# Os07g0632800 protein (Os07g0632800) in Oryza sativa [B9FUE6]

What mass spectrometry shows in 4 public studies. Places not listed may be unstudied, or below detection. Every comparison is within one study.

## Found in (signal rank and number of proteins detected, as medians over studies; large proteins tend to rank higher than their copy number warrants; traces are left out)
- leaf [#1900 of 7500 (3 studies, 1000 to 3400)]
- shoot (Oryza sativa with Rhizoctonia solani) [#2200 of 4300 (1 study)]
- shoot [#2400 of 4300 (1 study)]
- seed [#4000 of 6000 (1 study)]

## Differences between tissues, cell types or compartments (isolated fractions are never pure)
- Oryza sativa; seed vs leaf: 3.3x lower (n=3)